# ELANE (Neutrophil elastase), Homo sapiens [P08246]

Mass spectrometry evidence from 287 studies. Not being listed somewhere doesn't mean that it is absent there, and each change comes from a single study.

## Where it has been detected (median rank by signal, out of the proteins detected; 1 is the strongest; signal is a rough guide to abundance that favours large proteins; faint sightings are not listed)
* pelvis bone marrow  rank 7 of 5500 (1 study)
* vertebra bone marrow  rank 8 of 5400 (1 study)
* pelvis  rank 8 of 5400 (1 study)
* blood neutrophils  rank 10 of 3500 (10 studies, middle half 10 to 12)
* skull bone marrow  rank 13 of 4300 (1 study)
* vertebra  rank 17 of 5700 (1 study)
* low-density neutrophils  rank 27 of 3200 (1 study)
* skull  rank 48 of 4200 (2 studies, 41 to 55)
* neutrophils  rank 40 of 2900 (5 studies, 19 to 300)
* vertebral bone marrow  rank 21 of 760 (1 study)
* vertebral bone  rank 15 of 360 (1 study)
* intervertebral disc (Homo sapiens with Mycobacterium tuberculosis)  rank 33 of 1400 (1 study)
* gingival crevicular fluid  rank 27 of 880 (1 study)
* salivary gland stones  rank 12 of 190 (2 studies, 9 to 16)
* lung alveoli  rank 38 of 1700 (1 study)
* thrombus  rank 46 of 1800 (2 studies, 42 to 51)
* leukocytes  rank 34 of 880 (1 study)
* saliva (microbial community with Homo sapiens)  rank 44 of 1200 (2 studies, 5 to 83)
* kidney stone  rank 25 of 400 (1 study)
* rectal cancer  rank 87 of 4000 (1 study)
* surgical drain fluid  rank 70 of 1700 (1 study)
* dental plaque (microbial community with Homo sapiens)  rank 96 of 2500 (1 study)
* drain fluid  rank 76 of 1500 (1 study)
* intermediate monocytes  rank 130 of 4100 (1 study)
* bone marrow leukemic blasts  rank 98 of 2200 (1 study)
* bronchoalveolar lavage fluid (Homo sapiens with Severe acute respiratory syndrome coronavirus 2)  rank 63 of 720 (1 study)
* monocytes (Homo sapiens with Zika virus)  rank 130 of 2800 (1 study)
* wound fluid  rank 71 of 750 (1 study)
* uterine fluid  rank 140 of 2400 (1 study)
* feces (microbial community with Homo sapiens)  rank 120 of 1600 (2 studies, 110 to 120)
* Mono-Mac-6 cells  rank 230 of 6000 (1 study)
* dental calculus  rank 19 of 40 (3 studies, 16 to 26)
* nasal secretions  rank 110 of 1400 (1 study)
* dental calculus (microbial community with Homo sapiens)  rank 30 of 86 (6 studies, 13 to 39)
* MOLM-13 cells  rank 250 of 5800 (3 studies, 190 to 310)
* liver metastasis  rank 280 of 7000 (1 study)
* peripheral blood AML blasts  rank 250 of 5500 (1 study)
* saliva  rank 97 of 740 (13 studies, middle half 69 to 200)
* mature scar  rank 140 of 1400 (1 study)
* PL-21 cells  rank 280 of 5700 (1 study)
* cervix  rank 84 of 460 (1 study)
* bone marrow  rank 240 of 3800 (2 studies, 31 to 460)
* cerebrospinal fluid (Homo sapiens with Streptococcus pneumoniae)  rank 51 of 160 (1 study)
* head and neck squamous cell carcinoma tumor  rank 410 of 9200 (1 study)
* sonicate fluid  rank 200 of 1900 (2 studies, 64 to 340)
* fibroblastic foci  rank 210 of 2000 (2 studies, 150 to 280)
* monocytes  rank 260 of 2900 (4 studies, 54 to 1100)
* 3D intestinal model  rank 160 of 1100 (1 study)
* U937 cells  rank 350 of 4900 (3 studies, 280 to 970)
* umbilical cord blood  rank 240 of 2200 (1 study)
* synovial fluid  rank 110 of 490 (1 study)
* bronchoalveolar lavage fluid  rank 200 of 1400 (4 studies, 31 to 320)
* gastric tumor stroma  rank 220 of 1500 (1 study)
* lung adenocarcinoma  rank 390 of 4800 (2 studies, 200 to 590)
* olfactory mucosa  rank 330 of 3300 (1 study)
* metastatic pancreatic ductal adenocarcinoma tumor  rank 480 of 7000 (1 study)
* adrenal gland  rank 470 of 6300 (1 study)
* gastric tumor tissue  rank 240 of 1500 (1 study)
* alveoli  rank 230 of 1400 (1 study)
* MM6 cells  rank 490 of 5900 (1 study)
* bile duct  rank 190 of 880 (1 study)
* abdominal aorta  rank 160 of 600 (1 study)
* intervertebral disc  rank 240 of 1400 (1 study)
* CD34+ bone marrow cells  rank 430 of 4100 (1 study)
* 3D intestinal model (Homo sapiens with Entamoeba histolytica)  rank 240 of 1200 (1 study)
* sputum  rank 210 of 960 (5 studies, 28 to 350)
* 3D bone model  rank 400 of 3300 (1 study)
* AML blasts  rank 530 of 5800 (2 studies, 400 to 660)
* spleen  rank 420 of 3200 (1 study)
* stratum corneum  rank 450 of 3500 (1 study)
* carotid atherosclerotic plaque  rank 510 of 4400 (1 study)
* ML-2 cells  rank 670 of 5800 (1 study)
* thoracic aorta  rank 720 of 6800 (1 study)
* occipital artery  rank 580 of 4200 (1 study)
* lung  rank 530 of 3200 (8 studies, middle half 250 to 740)
* colon  rank 660 of 4400 (6 studies, 110 to 2600)
* upper respiratory tract swabs (Homo sapiens with Severe acute respiratory syndrome coronavirus 2)  rank 350 of 1200 (1 study)
* stool  rank 200 of 370 (1 study)
* CD34+ hematopoietic stem/progenitor cells  rank 860 of 7000 (1 study)
* melanoma  rank 830 of 6100 (2 studies, 370 to 1300)
* MV4-11 cells  rank 870 of 6700 (5 studies, 720 to 2700)
* distal colon  rank 440 of 1600 (1 study)
* feces  rank 290 of 610 (1 study)
* blood  rank 700 of 3400 (1 study)
* exocrine pancreas  rank 1000 of 6700 (1 study)
* temporal artery  rank 790 of 4200 (1 study)
* tumor interstitial fluid  rank 590 of 2200 (1 study)
* urine  rank 520 of 1700 (6 studies, 110 to 1000)
* SKM-1 cells  rank 990 of 6000 (1 study)
* glomeruli  rank 810 of 3800 (2 studies, 560 to 1000)
* mobilized peripheral blood CD34+ cells  rank 1300 of 8300 (1 study)
* pancreatic tumor  rank 990 of 5100 (4 studies, 420 to 1800)
* gastric tumor tissue immune cells  rank 570 of 1600 (1 study)
* THP-1 cells  rank 1100 of 6000 (9 studies, middle half 570 to 1500)
* adrenal medulla  rank 720 of 2400 (1 study)
* tear fluid  rank 760 of 2400 (5 studies, 180 to 1200)
* urinary bladder  rank 1000 of 4600 (1 study)
* myocardium  rank 860 of 2800 (1 study)
* HL-60 cells  rank 990 of 3800 (2 studies, 600 to 1400)
* bone marrow plasma cells  rank 1200 of 4900 (2 studies, 1100 to 1200)
* proximal colon  rank 640 of 1600 (1 study)
* sperm  rank 1100 of 4500 (6 studies, 120 to 3500)
* lung tumor  rank 1100 of 4700 (5 studies, 480 to 3800)
* bile  rank 750 of 2000 (2 studies, 740 to 760)
* amniotic fluid  rank 700 of 1700 (2 studies, 380 to 1000)
* colorectal tumor  rank 1200 of 4000 (5 studies, 140 to 1400)
* oral squamous cell carcinoma tissue  rank 770 of 1700 (1 study)
* skin  rank 1100 of 3400 (4 studies, 720 to 2900)
* AML cells  rank 1500 of 6300 (2 studies, 68 to 3000)
* subcutaneous adipose tissue  rank 1200 of 3900 (2 studies, 960 to 1400)
* monocyte-derived dendritic cells  rank 890 of 2100 (1 study)
* meninges  rank 1000 of 2800 (2 studies, 620 to 1500)
* visceral adipose tissue  rank 1000 of 2500 (1 study)
* peripheral blood mononuclear cells  rank 1600 of 6100 (4 studies, 61 to 2800)
* thyroid  rank 900 of 1900 (1 study)
* liver  rank 1400 of 4700 (11 studies, middle half 1100 to 1700)
* leukemic stem/progenitor cells  rank 1900 of 7800 (1 study)
* left ventricle myocardium  rank 1100 of 2800 (1 study)
* Kasumi-1 cells  rank 1400 of 4500 (3 studies, 550 to 2500)
* peripheral blood leukocytes  rank 1400 of 4100 (1 study)
* oral squamous cell carcinoma  rank 1500 of 4600 (1 study)
* melanoma tumor  rank 1200 of 2700 (1 study)
* SIG-M5 cells  rank 1700 of 5800 (1 study)
* epithelium overlying fibroblastic foci  rank 1100 of 2500 (1 study)
* Burkitt lymphoma tumor  rank 1700 of 4900 (1 study)
* acute myeloid leukemia cells  rank 1600 of 4300 (1 study)
* ovarian carcinoma  rank 1700 of 4400 (1 study)
* peripheral blood leukemia cells  rank 1900 of 5600 (3 studies, 320 to 2400)
* CD4+ T cells  rank 1400 of 2700 (1 study)
* intestine  rank 1300 of 2200 (1 study)
* decidua  rank 1200 of 1900 (1 study)
* OCI-AML3 cells  rank 2000 of 5200 (2 studies, 1700 to 2300)
* colon submucosa/wall  rank 1500 of 3000 (1 study)
* honeycomb cyst airway  rank 1700 of 3500 (1 study)
* craniopharyngioma  rank 1800 of 3600 (1 study)
* pancreatic tumor epithelium  rank 1700 of 3200 (1 study)
* pancreatic stroma  rank 2200 of 5300 (1 study)
* ileum  rank 1800 of 3500 (1 study)
* prostate  rank 1600 of 2500 (2 studies, 1500 to 1600)
* metastatic tumor  rank 1400 of 2100 (1 study)
* ovarian tumor  rank 2700 of 7300 (3 studies, 2600 to 4400)
* anterior lens capsule  rank 2400 of 5500 (1 study)
* heart  rank 2100 of 4200 (1 study)
* breast  rank 2700 of 6600 (2 studies, 1800 to 3600)
* left ventricle  rank 2600 of 5600 (2 studies, 2500 to 2800)
* colorectal adenoma  rank 2600 of 5200 (2 studies, 1800 to 3300)
* pleura  rank 2800 of 5500 (1 study)
* medulloblastoma  rank 3400 of 8200 (1 study)
* medulloblastoma tumor  rank 3500 of 8300 (1 study)
* thyroid gland  rank 2600 of 4000 (1 study)
* pancreatic islets  rank 3500 of 6900 (1 study)
* CD4+CCR6+ T cells  rank 2900 of 5000 (1 study)
* tonsil  rank 3000 of 5000 (1 study)
* exocrine pancreas parenchyma  rank 3300 of 5900 (1 study)
* MCF-7 cells  rank 4000 of 7400 (1 study)
* left atrium  rank 3400 of 5300 (1 study)
* U1 cells (Homo sapiens with Human immunodeficiency virus 1)  rank 3800 of 6400 (1 study)
* right atrium  rank 3500 of 5300 (1 study)
* tumor  rank 3800 of 6200 (1 study)
* pancreatic neuroendocrine neoplasm  rank 4200 of 7000 (1 study)
* interventricular septum  rank 3800 of 5400 (1 study)
* mesenchymal stem cells  rank 4400 of 7500 (1 study)
* microglia  rank 4400 of 7200 (1 study)
* EOL-1 cells  rank 4000 of 5900 (1 study)

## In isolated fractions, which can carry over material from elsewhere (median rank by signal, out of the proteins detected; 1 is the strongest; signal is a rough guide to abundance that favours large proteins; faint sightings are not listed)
* lung, insoluble fraction  rank 47 of 1400 (1 study)
* neutrophils, neutrophil extracellular traps  rank 26 of 400 (2 studies, 8 to 43)
* 3D bone model, culture medium  rank 80 of 2300 (1 study)
* wound fluid, peptide fraction (<30 kDa filtrate)  rank 51 of 840 (1 study)
* saliva, extracellular vesicles  rank 57 of 900 (2 studies, 45 to 69)
* neutrophils, culture medium  rank 13 of 45 (1 study)
* stromal vascular fraction, extracellular vesicles  rank 64 of 390 (1 study)
* red blood cells, membrane vesicles  rank 70 of 410 (1 study)
* THP-1 cells, culture medium  rank 150 of 2000 (1 study)
* HL-60 cells, nucleus  rank 160 of 1900 (1 study)
* red blood cells, membranes  rank 81 of 440 (1 study)
* dental calculus, insoluble fraction (microbial community with Homo sapiens)  rank 75 of 290 (1 study)
* lung, soluble fraction  rank 220 of 2300 (1 study)
* U937 cells, culture medium  rank 220 of 2100 (1 study)
* neutrophils, cytosol  rank 200 of 1500 (1 study)
* salivary pellicle, 3-min pellicle  rank 100 of 350 (1 study)
* leukocyte- and platelet-rich fibrin, culture medium  rank 170 of 900 (1 study)
* aorta, heparin cation exchange peak  rank 410 of 1900 (1 study)
* MOLM-14 cells, extracellular vesicles  rank 560 of 2800 (1 study)
* liver, low-speed pellet  rank 700 of 3600 (1 study)
* urine, extracellular vesicles  rank 590 of 2200 (2 studies, 400 to 780)
* liver, microsomes  rank 1000 of 3800 (1 study)
* cerebral cortex, microvessels  rank 1700 of 6100 (1 study)

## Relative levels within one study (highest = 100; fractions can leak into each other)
* Mono-Mac-6 cells 100, PL-21 cells 81, MOLM-13 cells 77, MM1 cells 49, down to OCI-AML2 cells 1
* pelvis 100, vertebra 46, skull 18
* stromal vascular fraction 100, white adipose tissue 3, adipocytes 1
* NOMO-1 cells 100

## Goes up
* ascending colon biopsies from pediatric patients | Crohn's disease affected area vs control | 33× (n=32)
* ascending colon biopsies from pediatric patients | ulcerative colitis affected area vs control | 23× (n=30)
* ascending colon biopsies from pediatric patients | Crohn's disease affected area vs non-affected area | 10× (n=32)
* sorted CD14++CD16- classical blood monocytes of adults | ARDS vs healthy control | 12× (n=4)
* serum of patients undergoing elective major surgery | end of surgery vs before surgery | 2.1× (n=20)
* serum of patients undergoing elective major surgery | first postoperative day vs before surgery | 2.5× (n=20)
* human carotid artery tissue | complicated lesion vs atheromatous plaque | 4.7× (n=5)
* human carotid artery tissue | complicated lesion vs healthy artery | quantified only in Complicated lesion (n=5)
* human carotid artery tissue | complicated lesion vs atheromatous plaque | quantified only in Complicated lesion (n=5)
* extracellular vesicles isolated from the interstitium of human colon tissue | colon tumour vs non-tumour mucosa | 3.1× (n=10)
* colon tissue from colorectal cancer patients | colorectal cancer tumor vs adjacent normal tissue | 7.2× (n=45)
* colorectal carcinoma tissue vs colorectal adenoma tissue | colorectal cancer vs adenoma | 3.4× (n=30)
* colorectal adenocarcinoma tissue of colorectal cancer patients vs colonic mucosa of colorectal cancer patients | colorectal adenocarcinoma vs matched benign colonic mucosa | 20× (n=15)
* pan-cytokeratin-positive keratinocytes laser-microdissected from FFPE skin biopsies of people | toxic epidermal necrolysis vs healthy skin | quantified only in TEN (n=5)
* microdissected parenchymal regions of pancreas from pancreatic ductal adenocarcinoma patients | neoplastic parenchyma vs histologically healthy acinar parenchyma | 3.1× (n=9)
* CD34-positive hematopoietic stem cells from mobilized peripheral blood of healthy donors, expanded in vitro | 14 days on 2D polystyrene vs day 0 | 2.6× (n=4)
* CD34-positive hematopoietic stem cells from mobilized peripheral blood of healthy donors, expanded in vitro | 14 days on 3D PDMS scaffolds vs day 0 | 3.5× (n=4)
* human HL-60 acute myeloid leukemia cells | venetoclax-azacitidine resistant subline vs parental | 2.3× (n=4)
* intestinal biopsies (ileum or colon) from newly diagnosed, treatment-naive patients and healthy controls | Crohn's disease vs healthy control | 32× (n=67)
* RIPA-soluble protein fraction of human liver tissue | severe alcohol-related hepatitis vs alcohol-related cirrhosis | 5.1× (n=12)
* RIPA-insoluble protein fraction of human liver tissue | severe alcohol-related hepatitis vs healthy liver | 2.2× (n=11)
* formalin-fixed paraffin-embedded pancreas tissue from people | pancreatic ductal adenocarcinoma vs normal | 4.7× (n=9)
* skin biopsies of human volunteers | skin incision vs contralateral non-incised skin | 23× (n=21)
* full-thickness skin biopsies from leg wounds of healthy older adults | 2 days after wounding vs 1 day after wounding | 4.6× (n=14)
* full-thickness skin biopsies from leg wounds of healthy older adults | 7 days after wounding vs 1 day after wounding | 3.3× (n=14)
* sonicate fluid from arthroplasty components removed at revision surgery from people | periprosthetic joint infection vs non-infectious arthroplasty failure | 11× (n=24)
* postoperative abdominal drain fluid from patients after pancreatic surgery | postoperative leakage vs no leakage, day 3 after surgery | 2.1× (n=14)

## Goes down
* adrenal gland tissue from children | adrenocortical tumour vs normal adrenal tissue | 1.9× (n=32)
* human acute myeloid leukemia cells sorted by cell-cycle state | quiescent (G0) vs cycling (G1) | 6.4× (n=3)
* aortic valve tissue from human patients | severe calcific aortic stenosis vs non-stenotic controls | 14× (n=9)
* surgically resected breast tissue from patients with triple-negative breast cancer | triple-negative breast tumor vs matched adjacent non-tumor tissue | 6.1× (n=9)
* human HL-60 clone 15 cells | sodium butyrate (0.5 mM, 5 days) vs undifferentiated | 1.8× (n=4)
* human HL-60 clone 15 cells | sodium butyrate plus IL-5 (5 days) vs undifferentiated | 2.3× (n=4)
* liver tissue from patients with hepatocellular carcinoma | hepatocellular carcinoma tumor vs adjacent non-tumor tissue | 3.1× (n=124)
* extracellular vesicles secreted by human MOLM-14 acute myeloid leukemia cells | 100 nM crenolanib vs DMSO control | 3.2× (n=3)
* extracellular vesicles secreted by human MOLM-14 acute myeloid leukemia cells | 10 nM crenolanib plus 50 nM HPI-1 vs DMSO control | 2.9× (n=3)
* erythrocyte membrane vesicles extruded from ghosts of human donor erythrocytes | blood frozen at -80 °C for 21 days vs fresh, extruded vesicles | 6.4× (n=3)
* stimulated whole saliva pooled from healthy adult volunteers | 0.45 um filtration vs non-processed | 16× (n=3)
* stimulated whole saliva pooled from healthy adult volunteers | pasteurization (65 C, 30 min) vs non-processed | 26× (n=3)
* sputum of people with cystic fibrosis | ELX/TEZ/IVA treatment vs baseline before treatment | 1.5× (n=23)
* undifferentiated human THP-1 monocytic cells | 20 nm ammonium gold nanoparticles (15 µg/mL, 24 h) vs untreated | 4.9× (n=3)
* human THP-1 cells | Semliki Forest virus infection vs mock | quantified only in mock (n=4)
* culture supernatant of human THP-1 cells | TNF plus cycloheximide (24 h) vs before treatment | 4.9× (n=4)
* PMA-differentiated human THP-1 macrophages vs human THP-1 cells | PMA-differentiated M0 macrophages vs undifferentiated THP-1 monocytes | quantified only in THP-1 monocytes (n=3)
* human U1 promonocytic cells latently infected with HIV-1 | prostratin vs untreated | 1.5× (n=3)
* culture supernatant of human U937 cells | TNF plus Smac mimetic plus IDN-6556 (7 h) vs untreated | 2.8× (n=4)
* decalcified lumbar vertebral cancellous bone from human cadavers | osteoblastic vs osteolytic prostate cancer bone metastasis | 4.3× (n=14)

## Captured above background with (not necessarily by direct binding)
* anti-HA immunoprecipitates from thymidine-synchronized S-phase human MV4-11 cells | HA-AURORA A pull-down vs empty vector control, both with RNase treatment | quantified only in AURKA bait +RNase (n=2)

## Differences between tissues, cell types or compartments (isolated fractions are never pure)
* Homo sapiens extracellular vesicles | adipocyte-fraction EVs vs stromal vascular fraction EVs | 16× lower (n=11)
* Homo sapiens | primary adipocytes vs stromal vascular fraction | 59× lower (n=7)
* guanidine-HCl extracts of thoracic aortic aneurysm tissue from patients | heparin cation exchange peak vs protein extract | 23× higher (n=4)
* archival FFPE triple-negative breast cancer tissue, laser-microdissected cellular neighborhoods | immune-enriched vs tumor-enriched cellular neighborhood | 7.7× higher (n=4)
* laser-capture microdissected formalin-fixed lung tissue from humans | epithelium overlying fibroblastic foci vs IPF alveoli | 3.7× lower (n=11)
* laser-capture microdissected formalin-fixed lung tissue from humans | fibroblastic foci vs IPF alveoli | 1.8× higher (n=12)
* Homo sapiens | low-density vs normal-density neutrophils, both from G-CSF-treated donors | 1.7× lower (n=6)
* laser-microdissected formalin-fixed paraffin-embedded lung sections from people with idiopathic pulmonary fibrosis | blood vessels vs alveoli | 5.4× lower (n=3)
* Homo sapiens | skull vs pelvis | 4× lower (n=15)
* Homo sapiens | skull vs vertebra | 2.3× lower (n=15)
* Homo sapiens | synovial fluid vs blood plasma | 19× higher (n=9)
* Homo sapiens | whole adipose tissue vs stromal vascular fraction | 18× lower (n=7)